Title: nuclear receptor subfamily 2 group C member 2 (NR2C2), Sus scrofa

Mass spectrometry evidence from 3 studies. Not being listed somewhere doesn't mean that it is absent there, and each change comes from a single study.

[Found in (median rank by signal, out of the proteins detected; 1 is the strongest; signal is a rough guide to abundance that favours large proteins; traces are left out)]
granulosa cells [rank 2000 of 4300 (1 study)]
longissimus dorsi muscle [rank 3100 of 5100 (1 study)]
pancreas [rank 4400 of 6900 (1 study)]

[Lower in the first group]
longissimus dorsi muscle of large-body Lijiang pigs | 6 months vs 0 months old, large-body Lijiang pigs | quantified only in large 0 mo (n=3)
longissimus dorsi muscle of small-body Lijiang pigs | 6 months vs 0 months old, small-body Lijiang pigs | quantified only in small 0 mo (n=3)